Title: Uncharacterized protein (MGC152281), Bos taurus

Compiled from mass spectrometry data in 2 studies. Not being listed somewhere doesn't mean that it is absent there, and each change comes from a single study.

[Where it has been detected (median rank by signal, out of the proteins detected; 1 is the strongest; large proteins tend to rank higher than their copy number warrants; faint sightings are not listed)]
  embryo [#510 of 1700 (1 study)]
  4-6 cell embryo [#630 of 1600 (1 study)]
  8-12 cell embryo [#960 of 1600 (1 study)]

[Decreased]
  pools of 4 in vivo-developed embryos from Holstein donor cows | blastocyst vs 8-12 cell stage | 5x (n=4)